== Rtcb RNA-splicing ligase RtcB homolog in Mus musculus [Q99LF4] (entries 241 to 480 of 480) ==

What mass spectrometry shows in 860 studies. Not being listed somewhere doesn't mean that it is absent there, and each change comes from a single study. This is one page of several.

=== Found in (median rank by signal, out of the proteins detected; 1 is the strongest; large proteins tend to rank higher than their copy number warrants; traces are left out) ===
- kidney	#940 of 5100 (26 studies, middle half 690 to 1100)
- lacrimal gland	#500 of 1500 (1 study)
- glomerulus	#860 of 4200 (5 studies, 510 to 1400)
- bone marrow-derived dendritic cells (Mus musculus with Murine coronavirus)	#670 of 2600 (1 study)
- left ventricle	#910 of 4700 (6 studies, 670 to 1400)
- kidney (Mus musculus with Mouse kidney parvovirus)	#620 of 2100 (1 study)
- Y1 cells	#810 of 3400 (1 study)
- lung tumor-derived cells	#590 of 1800 (1 study)
- lung	#1000 of 5700 (19 studies, middle half 830 to 1400)
- prostate	#770 of 3100 (2 studies, 700 to 840)
- hematopoietic stem cells	#540 of 1500 (3 studies, 220 to 600)
- 8-cell embryo	#610 of 1900 (4 studies, 460 to 670)
- CT26 cells	#640 of 2100 (1 study)
- 1-cell embryo	#630 of 2000 (2 studies, 510 to 750)
- soleus muscle	#940 of 4500 (6 studies, 540 to 1400)
- 4-cell embryo	#590 of 1700 (4 studies, 460 to 660)
- cardiac outflow tract	#1100 of 6200 (1 study)
- intestine	#1100 of 6000 (4 studies, 740 to 1900)
- hippocampus	#930 of 4200 (43 studies, middle half 760 to 1100)
- small intestine epithelium	#930 of 4200 (2 studies, 910 to 960)
- adipose tissue	#1200 of 6500 (1 study)
- flexor digitorum brevis muscle	#590 of 1700 (1 study)
- C2C12 myotubes	#880 of 3700 (4 studies, 720 to 1000)
- cecal submucosal edema	#650 of 2100 (1 study)
- macrophages	#1100 of 5500 (2 studies, 960 to 1200)
- pulmonary artery smooth muscle cells	#680 of 2200 (1 study)
- GT1-7 cells	#880 of 3700 (1 study)
- aorta	#770 of 2800 (6 studies, 540 to 1400)
- cortex	#850 of 3400 (4 studies, 800 to 2200)
- Hoxb8-derived neutrophils	#920 of 3900 (1 study)
- nucleus accumbens	#890 of 3600 (2 studies, 840 to 940)
- hypothalamus	#1000 of 5000 (8 studies, middle half 970 to 1400)
- granulosa cells	#850 of 3200 (1 study)
- blood myeloid cells	#1200 of 6000 (1 study)
- visceral adipose tissue	#1200 of 6300 (2 studies, 990 to 1400)
- colon secretory progenitor cells	#510 of 1100 (1 study)
- back skin	#910 of 3600 (1 study)
- tendon	#820 of 3000 (2 studies, 750 to 900)
- superior mesenteric artery	#750 of 2400 (1 study)
- 2-cell embryo	#660 of 1800 (2 studies, 630 to 680)
- bone marrow-derived dendritic cells	#840 of 2900 (2 studies, 820 to 850)
- heart	#950 of 3700 (32 studies, middle half 760 to 1200)
- colon tuft cells	#450 of 830 (1 study)
- brown adipose tissue	#1100 of 4500 (10 studies, middle half 910 to 1200)
- gonadal adipose tissue	#1300 of 6400 (1 study)
- gonadal white adipocytes	#1400 of 7600 (1 study)
- liver-recruited macrophages	#1100 of 4600 (1 study)
- C2C12 myoblasts	#670 of 1700 (1 study)
- skin	#840 of 2600 (4 studies, 410 to 940)
- morula	#810 of 2400 (4 studies, 520 to 980)
- hippocampal slice culture	#690 of 1800 (1 study)
- medial prefrontal cortex	#810 of 2400 (1 study)
- brainstem	#1200 of 5000 (2 studies, 970 to 1400)
- splenic CD4+ T cells	#690 of 1700 (1 study)
- skeletal muscle	#960 of 3300 (15 studies, middle half 630 to 1200)
- mast cells	#1400 of 6600 (1 study)
- bone marrow neutrophils	#1100 of 4000 (3 studies, 870 to 1400)
- EpH4 cells	#730 of 1800 (1 study)
- spinal cord	#980 of 3300 (5 studies, 530 to 1100)
- cardiomyocytes	#730 of 1800 (3 studies, 610 to 830)
- metaphase II oocytes	#710 of 1600 (1 study)
- RIL-175 cells	#770 of 1900 (1 study)
- subcutaneous adipose tissue	#1400 of 6200 (2 studies, 970 to 1800)
- brain endothelial cells	#1100 of 3700 (6 studies, 480 to 1800)
- aortic arch	#790 of 1900 (2 studies, 460 to 1100)
- blood basophils	#1100 of 3700 (1 study)
- heart infarct border zone	#960 of 2900 (1 study)
- lung endothelial cells	#540 of 900 (1 study)
- gastrocnemius muscle	#1100 of 3400 (5 studies, 900 to 1300)
- femur	#1500 of 6200 (1 study)
- aortic root	#940 of 2400 (1 study)
- motor cortex	#860 of 2100 (1 study)
- alveolar macrophages	#1200 of 4000 (1 study)
- tibialis anterior muscle	#950 of 2500 (2 studies, 920 to 980)
- forearm bone	#1500 of 6400 (1 study)
- renal proximal tubule cells	#880 of 2000 (1 study)
- circle of Willis	#1200 of 4000 (1 study)
- Purkinje cells	#1000 of 2600 (1 study)
- bone marrow stromal cells	#560 of 800 (1 study)
- heart endothelial cells	#570 of 820 (1 study)
- skeletal muscle fibers	#810 of 1700 (2 studies, 770 to 850)
- sperm	#1300 of 4600 (2 studies, 1100 to 1600)
- quadriceps muscle	#1100 of 3100 (3 studies, 560 to 2200)
- triceps brachii muscle	#910 of 2000 (1 study)
- Pfa1 embryonic fibroblasts	#890 of 1900 (1 study)
- middle cerebral artery	#680 of 1100 (1 study)
- primary hepatocytes	#1500 of 4900 (2 studies, 1200 to 1700)
- subcutaneous white adipose tissue	#1700 of 6100 (3 studies, 1400 to 1800)
- calvaria	#1400 of 4600 (1 study)
- type II pneumocytes	#880 of 1600 (1 study)
- pelvis	#1700 of 6100 (1 study)
- small mesenteric artery	#740 of 1100 (1 study)
- bone marrow-derived macrophages (Mus musculus with Mycobacterium avium)	#1000 of 2100 (1 study)
- activated CD4+ T cells	#1600 of 4600 (2 studies, 1400 to 1700)
- kidney cortex	#950 of 1700 (2 studies, 770 to 1100)
- cultured hippocampal neurons	#1500 of 4400 (1 study)
- synovial fluid cells	#1400 of 3100 (1 study)
- rectus femoris muscle	#1300 of 2700 (1 study)
- abscess interface (Mus musculus with Staphylococcus aureus)	#1200 of 2200 (1 study)
- naive CD4+ T cells	#1700 of 3800 (3 studies, 630 to 1700)
- cerebral microvessels	#1400 of 2300 (1 study)
- blood plasma	#1500 of 2400 (1 study)
- cerebrospinal fluid	#1900 of 2800 (1 study)

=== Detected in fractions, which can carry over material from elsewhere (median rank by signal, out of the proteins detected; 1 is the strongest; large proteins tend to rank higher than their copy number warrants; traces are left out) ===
- retina outer nuclear layer, outer nuclear layer	#160 of 3200 (1 study)
- RAW264.7 cells, phagosomes	#160 of 2800 (1 study)
- J774 macrophages, light membranes	#160 of 3100 (1 study)
- RAW264.7 osteoclast-like cells, extracellular vesicles	#90 of 610 (1 study)
- B16-F10 cells, protein aggregates	#150 of 1400 (1 study)
- brain, pericentric heterochromatin	#220 of 2800 (1 study)
- MIN6 cells, extracellular vesicles	#140 of 1100 (1 study)
- liver, post-nuclear supernatant	#280 of 3800 (1 study)
- mesothelial cells, cytosol	#300 of 4200 (1 study)
- brain, nucleus	#260 of 3100 (1 study)
- pachytene/diplotene/diakinesis spermatocytes, chromatin	#220 of 2000 (1 study)
- mesothelial cells, membranes	#410 of 6000 (1 study)
- epiblast stem cells, chromatin	#340 of 4000 (1 study)
- pancreas, soluble fraction	#350 of 4000 (1 study)
- early differentiated embryonic stem cells, chromatin	#360 of 4200 (1 study)
- embryonic fibroblasts, chromatin gradient fraction 4	#240 of 1900 (1 study)
- prostate dorsolateral lobe, extracellular matrix	#200 of 1200 (1 study)
- iKras PDAC cells, RNA-bound proteins (OOPS interface)	#270 of 2200 (1 study)
- liver, nucleus	#310 of 2800 (1 study)
- retina, membranes	#390 of 4200 (1 study)
- embryonic stem cells, nuclear extract	#340 of 3200 (2 studies, 290 to 400)
- liver, pericentric heterochromatin	#290 of 2100 (1 study)
- SCLC cells, extracellular vesicles	#300 of 2300 (1 study)
- cerebral cortex, cytosol	#580 of 8200 (1 study)
- brown adipocytes, mitochondria	#370 of 3200 (1 study)
- brain microvessels, microvascular fragments	#640 of 9100 (1 study)
- testis, 80S ribosomes	#260 of 1400 (1 study)
- retina photoreceptor segments, photoreceptor segments	#390 of 3000 (1 study)
- embryonic stem cells, chromatin	#430 of 3500 (5 studies, 390 to 870)
- embryonic stem cells, cytosol	#420 of 3300 (1 study)
- leptotene/zygotene spermatocytes, chromatin	#300 of 1700 (1 study)
- small intestinal epithelial cells, cytosol	#530 of 4900 (1 study)
- embryonic fibroblasts, chromatin gradient fraction 2	#330 of 1900 (1 study)
- iKras PDAC cells, OOPS organic phase	#390 of 2600 (1 study)
- hepatic stellate cells, cytosol	#430 of 3100 (1 study)
- bone marrow, cytoplasm	#660 of 7300 (1 study)
- frontal cortex, synaptosomes	#430 of 3000 (1 study)
- hippocampus, cytosol	#700 of 7800 (1 study)
- embryonic fibroblasts, membranes	#480 of 3700 (1 study)
- embryonic stem cells, nucleus	#590 of 5400 (2 studies, 510 to 680)
- MH-S cells, extracellular vesicles	#530 of 4300 (1 study)
- heart left ventricle, soluble fraction	#510 of 3800 (1 study)
- bone marrow-derived macrophages, phagosomes	#380 of 2100 (1 study)
- liver, nuclear extract	#670 of 6500 (1 study)
- C2C12 cells, nucleus	#640 of 5800 (1 study)
- forebrain excitatory neurons, nucleus	#390 of 2100 (1 study)
- C2C12 cells, cytoplasm	#710 of 6900 (1 study)
- cortical neuron soma, soma	#670 of 5800 (1 study)
- embryonic stem cells, acid-extracted histones	#300 of 1200 (1 study)
- primary myoblasts, cytoplasm	#570 of 3800 (1 study)
- brain endothelial cells, extracellular vesicles	#650 of 4900 (1 study)
- dermal microvascular endothelial cells, extracellular vesicles	#540 of 3300 (1 study)
- bone marrow-derived dendritic cells, phagosomes	#450 of 2300 (1 study)
- brown adipose tissue, mitochondria	#620 of 4300 (1 study)
- liver, cytoplasm	#780 of 6600 (1 study)
- cancer-associated fibroblasts, culture medium	#570 of 3400 (1 study)
- stem cells, chromatin	#650 of 4300 (1 study)
- pancreas, extracellular matrix-enriched fraction	#350 of 1200 (1 study)
- kidney, nuclear extract	#890 of 7200 (1 study)
- cortical neurons, membranes	#470 of 1900 (1 study)
- embryonic stem cells, mitotic chromosomes	#590 of 3100 (1 study)
- tail tendon, soluble fraction	#540 of 2600 (1 study)
- small intestinal epithelial cells, membranes	#850 of 6400 (1 study)
- lung, nuclear extract	#940 of 7400 (1 study)
- GT1-7 cells, light organelle pellet	#650 of 3500 (1 study)
- hepatic stellate cells, membranes	#700 of 3900 (1 study)
- brain, membranes	#740 of 4300 (2 studies, 630 to 850)
- T-cell blasts, exosomes	#670 of 3500 (1 study)
- gastrocnemius muscle, soluble fraction	#790 of 4300 (1 study)
- heart, membranes	#750 of 3800 (2 studies, 580 to 930)
- GT1-7 cells, mitochondria	#740 of 3400 (1 study)
- inferior colliculus, synaptosome-enriched P2 fraction	#890 of 4700 (1 study)
- pluripotent stem cells, chromatin	#990 of 5600 (1 study)
- induced regulatory T cells, cell surface	#660 of 2400 (1 study)
- astrocytes, culture medium	#890 of 3400 (1 study)
- hippocampus, synaptosomes	#1100 of 4800 (3 studies, 870 to 1300)
- bone marrow, membranes	#1400 of 8500 (1 study)
- cerebral cortex, synaptosomes	#1300 of 6400 (2 studies, 1100 to 1400)
- skeletal muscle, soluble fraction	#880 of 3100 (1 study)
- cerebral cortex, synaptoneurosomes	#1600 of 8600 (1 study)
- spinal cord, insoluble fraction	#1000 of 3800 (1 study)
- cortical neuron neurites, neurites	#1200 of 4500 (1 study)
- striatum, synaptosomes	#1900 of 7800 (1 study)

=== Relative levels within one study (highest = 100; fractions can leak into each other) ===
- podocytes 100, mesangial cells 77, glomerular endothelial cells 47
- spleen 100, thymus 94, lung 26, kidney 11
- microglia 100, cultured microglia 63, BV-2 cells 45
- small intestine 100, large intestine 97, brain 85, spleen 76, down to lung 50
- fractions of neural stem cells: cytosol 100, whole 54, nucleus 34
- cone photoreceptors 100, rod photoreceptors 74, retina 30
- fractions of 4T1 cells: small extracellular vesicles 100, large extracellular vesicles 75, 2800 g pellet 44, blebbisomes 41, down to motile vesicles 12

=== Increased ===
- trametinib plus nintedanib (3 days) vs untreated [secreted proteins in concentrated culture supernatant of mouse 9091 pancreatic cancer cells]: 1.6× (n=3)
- 12 weeks high-fat diet vs chow diet, in wild type [brown adipose tissue of mice]: 1.5× (n=4)
- C. rodentium-attached vs non-attached cells, wild-type infection at 6 dpi [EpCAM+ colonic epithelial cells sorted from distal colon of C57BL/6 mice]: 1.3× (n=3)
- heterozygous Chchd10 mutant knock-in vs wild type [heart tissue of mice]: 1.6× (n=4)
- AAV wild-type Rbm20 vs PBS, in wild-type mice [hearts of mice]: 1.4× (n=4)
- DEN-induced tumor vs saline-treated liver [mitochondria isolated from liver of adult C3H/HeJ mice]: 2.2× (n=8)
- DEN-induced tumor vs nontumor tissue of DEN-treated mice [mitochondria isolated from liver of adult C3H/HeJ mice]: 2× (n=9)
- 24 h 2D culture of primary hepatocytes vs whole liver [primary hepatocytes isolated from liver of adult male C57BL/6NTac mice and 2D-cultured vs liver of adult male C57BL/6NTac mice]: 2.2× (n=8)
- R6/2 vs non-carrier, both with astrocyte-targeted ZFP [striatum of mice]: 1.6× (n=3)

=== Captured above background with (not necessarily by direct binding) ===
- anti-EZH2 pull-down vs IgG control [immunoprecipitates from the cytoplasmic fraction of mouse B16 melanoma cells]: quantified only in EZH2 IP (n=3)
- anti-RBM5 rabbit antibody pull-down vs no-antibody control, wild type [brain tissue of wild-type and R6/2 Huntington's disease model mice, co-immunoprecipitation]: 6.3× (n=4)
- anti-RBM5 mouse antibody pull-down vs no-antibody control, R6/2 model [brain tissue of wild-type and R6/2 Huntington's disease model mice, co-immunoprecipitation]: 6.2× (n=4)
- TUBA4A pull-down vs GFP alone [affinity pull-downs from cultured mouse cells]: 2.3× (n=8)
- FLAG-Eif4a2 isoform 1 pull-down vs empty FLAG vector [anti-FLAG pull-downs from Eif4a2-knockout mouse embryonic stem cells]: 30× (n=3)
- FLAG-Eif4a2 PTC pull-down vs empty FLAG vector [anti-FLAG pull-downs from Eif4a2-knockout mouse embryonic stem cells]: 2.6× (n=3)
- KLF5 antibody pull-down vs IgG control [anti-KLF5 and control IgG immunoprecipitations from mouse E14 embryonic stem cells]: 4.3× (n=3)
- GST-Zfp697 pull-down vs GST alone [GST pull-downs from nuclear extracts of livers of adult male C57BL/6N mice]: 3.2× (n=3)
- wild-type SFPQ pull-down vs empty vector [co-immunoprecipitations from mouse N2A cells expressing HA-tagged human SFPQ variants or empty vector]: 2.1× (n=4)
- altSFPQ pull-down vs empty vector [co-immunoprecipitations from mouse N2A cells expressing HA-tagged human SFPQ variants or empty vector]: 2.2× (n=4)
- NLS-truncated SFPQ pull-down vs empty vector [co-immunoprecipitations from mouse N2A cells expressing HA-tagged human SFPQ variants or empty vector]: 2.2× (n=4)
- Foxl2 ChIP-SICAP vs no-antibody control [ovaries of adult mice, chromatin pull-downs]: quantified only in Foxl2 ChIP (n=2)
- FLAG-Trnp1 pull-down vs untagged Trnp1 control [anti-FLAG pull-downs from nuclear extracts of mouse P19 cells expressing Trnp1]: 2.2× (n=3)
- double-stranded ISD vs single-stranded ISD DNA [nucleic acid affinity pull-downs from lysates of mouse RAW 264.7 macrophages]: 26× (n=4)
- RNA:ISD hybrid vs single-stranded ISD DNA [nucleic acid affinity pull-downs from lysates of mouse RAW 264.7 macrophages]: 16× (n=4)
- 5' triphosphate ssRNA vs 5' hydroxyl ssRNA [nucleic acid affinity pull-downs from lysates of mouse RAW 264.7 macrophages]: 15× (n=4)
- B2 SINE 5' fragment RNA pull-down vs biotin-only pull-down [sciatic nerve axoplasm of mice, pulled down with biotinylated RNA]: 3.2× (n=3)
- B2 SINE 3' fragment RNA pull-down vs biotin-only pull-down [sciatic nerve axoplasm of mice, pulled down with biotinylated RNA]: 2.7× (n=3)

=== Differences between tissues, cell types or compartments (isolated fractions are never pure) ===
- MoVes vs small EVs [extracellular vesicles from mouse 4T1 breast cancer cells]: 7.7× lower (n=3)
- MoVes vs large EVs [extracellular vesicles from mouse 4T1 breast cancer cells]: 7.5× lower (n=3)
- cerebellum vs hippocampus, males [Mus musculus synaptic membranes]: 1.5× higher (n=4)
- GFP-positive interneurons vs GFP-negative cells, both from sham mice [Mus musculus]: 1.5× higher (n=6)
- GFP-positive interneurons vs GFP-negative cells, both sham [Mus musculus]: 1.5× higher (n=6)
- oligodendrocyte nuclei vs neuronal nuclei [Mus musculus nucleus]: 3.2× higher (n=4)
- dentate gyrus granule cells vs CA pyramidal cells [Mus musculus]: 2× higher (n=2)
- dorsal spinal cord vs dorsal root ganglia [Mus musculus]: 1.7× lower (n=6)
- lung vs kidney [Mus musculus]: 1.7× higher (n=3)
- lung vs liver, ZT7 [Mus musculus nuclear extract]: 1.9× lower (n=3)
- lung vs liver, ZT10 [Mus musculus nuclear extract]: 2.1× lower (n=3)
- mesangial cells vs endothelial cells [Mus musculus]: 1.6× higher (n=5)
- nucleus vs cytosol [mouse neural stem cells]: 2.9× lower (n=4)
- podocytes vs endothelial cells [Mus musculus]: 2.1× higher (n=5)
- outer nuclear layer vs photoreceptor segments, in control mice [Mus musculus]: 2.4× higher (n=6)
- TIS vs parental cell lysate [Mus musculus T-cell blasts]: 2.1× lower (n=3)
- exosomes vs parental cell lysate [Mus musculus T-cell blasts]: 3.4× lower (n=3)
- TIS vs parental cell lysate [Mus musculus T-cell blasts]: 2.2× lower (n=3)

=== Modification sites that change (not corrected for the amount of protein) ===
- S208 phosphorylation (Q99LF4): HBSS starvation (1 h) vs fed DMEM, in ULK1-re-expressing cells [ULK1/ULK2 double knockout mouse embryonic fibroblasts]: 1.9× lower (n=5)
- S208 phosphorylation (Q99LF4): day 3 vs day 1 after plating, Erk1 R84H [mouse NIH3T3 cell clones stably expressing human Erk1]: 2× lower (n=3)